# PE P-32:1

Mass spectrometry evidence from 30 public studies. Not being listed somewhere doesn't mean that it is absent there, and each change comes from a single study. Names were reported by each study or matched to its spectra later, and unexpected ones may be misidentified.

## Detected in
blood plasma (Homo sapiens); 5 studies
retina (Mus musculus); 3 studies
sciatic nerve (Mus musculus); 3 studies
blood serum (Homo sapiens); 2 studies
Huh-7 Lok cells (Homo sapiens); 2 studies
blood plasma (Mus musculus); 2 studies
kidney (Mus musculus); 2 studies
eggs (Aedes albopictus); 1 study
Huh7 cells (Homo sapiens); 1 study
subcutaneous adipose tissue (Homo sapiens); 1 study
GSC 8-11 cells (Homo sapiens); 1 study
pancreatic cyst fluid (Homo sapiens); 1 study
skeletal muscle (Homo sapiens); 1 study
muscle (Homo sapiens); 1 study
22Rv1 cells (Homo sapiens); 1 study
umbilical cord blood plasma (Homo sapiens); 1 study
cord blood plasma (Homo sapiens); 1 study
frontal cortex (Homo sapiens); 1 study
mammary epithelial stem-like cells (Homo sapiens); 1 study
dorsal root ganglion (Mus musculus); 1 study
skeletal muscle (Mus musculus); 1 study
entorhinal cortex (Mus musculus); 1 study
primary visual cortex (Mus musculus); 1 study
cortical neurons (Mus musculus); 1 study
feces (Mus musculus); 1 study
blood plasma (Rattus norvegicus); 1 study
supraspinatus muscle (Rattus norvegicus); 1 study
distal colon (Rattus norvegicus); 1 study
colon (Rattus norvegicus); 1 study
intestinal neoplasm (Rattus norvegicus); 1 study
cultured cells (Trypanosoma brucei brucei); 1 study

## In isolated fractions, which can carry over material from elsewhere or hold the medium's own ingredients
frontal cortex, extracellular vesicles (Homo sapiens); 1 study
gastrocnemius muscle, mitochondria (Rattus norvegicus); 1 study

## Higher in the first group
tumor vs no tumor, without fish oil, in distal colon of rats: 2.5x (n=3)

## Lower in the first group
high-fat diet vs control diet, at 16 weeks, in blood plasma of male C57BL/6 mice: 2.7x (n=10)
MMV688776 (0.5 µM, 5 h) vs DMSO, in cultured bloodstream-form Trypanosoma brucei brucei strain 427 cells: 2.5x (n=3)
MMV688796 (0.5 µM, 5 h) vs DMSO, in cultured bloodstream-form Trypanosoma brucei brucei strain 427 cells: 1.8x (n=3)
MMV688797 (0.5 µM, 5 h) vs DMSO, in cultured bloodstream-form Trypanosoma brucei brucei strain 427 cells: 1.9x (n=4)
MMV688958 (0.5 µM, 5 h) vs DMSO, in cultured bloodstream-form Trypanosoma brucei brucei strain 427 cells: 1.7x (n=4)